# A0A3Q1LFA6 Ig-like domain-containing protein, Bos taurus

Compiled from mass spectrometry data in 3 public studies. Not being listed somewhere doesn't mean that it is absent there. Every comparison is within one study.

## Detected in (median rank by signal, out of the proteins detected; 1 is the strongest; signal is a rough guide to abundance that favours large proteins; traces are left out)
• Brie cheese (microbial community with Bos taurus)  rank 220 of 1400 (1 study)

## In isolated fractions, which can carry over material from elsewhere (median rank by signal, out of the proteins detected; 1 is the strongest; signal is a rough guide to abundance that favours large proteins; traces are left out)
• infant formula, extracellular vesicles  rank 53 of 480 (1 study)
• uterine fluid, extracellular vesicles  rank 220 of 1200 (1 study)